Rattus norvegicus Stk38l non-specific serine/threonine protein kinase

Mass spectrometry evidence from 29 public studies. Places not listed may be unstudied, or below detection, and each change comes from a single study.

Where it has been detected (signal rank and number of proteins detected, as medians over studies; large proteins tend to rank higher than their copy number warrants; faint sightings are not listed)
- INS-1E cells — rank 420 of 10000 (1 study)
- neurointermediate lobe of pituitary — rank 2000 of 7400 (2 studies, 2000 to 2100)
- left atrium — rank 2000 of 5600 (1 study)
- cardiomyocytes — rank 2100 of 5500 (1 study)
- right atrium — rank 2200 of 5700 (1 study)
- spinal cord — rank 2400 of 6700 (2 studies, 1400 to 3400)
- right ventricle — rank 2100 of 5300 (1 study)
- left ventricle — rank 2200 of 5400 (1 study)
- heart left ventricle — rank 1800 of 3300 (2 studies)
- hippocampus — rank 3000 of 6800 (4 studies, 1800 to 4200)
- heart — rank 2500 of 4600 (5 studies, 1300 to 2900)
- cerebellar white matter — rank 2500 of 4900 (1 study)
- trigeminal ganglion — rank 2600 of 4800 (1 study)
- kidney — rank 3700 of 7600 (2 studies, 3000 to 4500)
- PC12 cells — rank 2700 of 3900 (1 study)
- kidney tubules — rank 3400 of 5900 (1 study)
- medial amygdala — rank 3100 of 4500 (1 study)
- cerebellum molecular layer — rank 3400 of 5100 (1 study)
- bone marrow mesenchymal stromal cells — rank 4100 of 7300 (1 study)
- frontal cortex — rank 4000 of 6700 (1 study)
- NR8383 cells — rank 4000 of 6000 (1 study)

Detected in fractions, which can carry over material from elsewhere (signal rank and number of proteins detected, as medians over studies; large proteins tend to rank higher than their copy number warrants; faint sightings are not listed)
- INS-1E cells, cytoplasm — rank 170 of 6800 (1 study)
- INS-1E cells, membranes — rank 2400 of 9300 (1 study)

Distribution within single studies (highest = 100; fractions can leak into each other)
- fractions of INS-1E cells: cytoplasm 100, whole 29, membranes 3

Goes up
- 3 days of differentiation vs undifferentiated myoblasts [membrane-enriched fraction of rat L6 myoblast cell line differentiated into myotubes]: 1.3-fold (n=3)
- 7-day myotubes vs undifferentiated myoblasts [membrane-enriched fraction of rat L6 myoblast cell line differentiated into myotubes]: 2-fold (n=3)

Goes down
- angiotumoroid (tumor cells plus microvascular fragments) vs tumor cell spheroid [angiotumoroids of primary rat breast tumor cells co-cultured with adipose-derived microvascular fragments in low-attachment culture vs spheroids of primary rat breast tumor cells grown in low-attachment culture]: 2.3-fold (n=4)

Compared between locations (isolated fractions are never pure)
- cytoplasm vs total lysate [Rattus norvegicus INS-1E cells]: 2.3-fold higher (n=3)
- membrane fraction vs total lysate [Rattus norvegicus INS-1E cells]: 11-fold lower (n=3)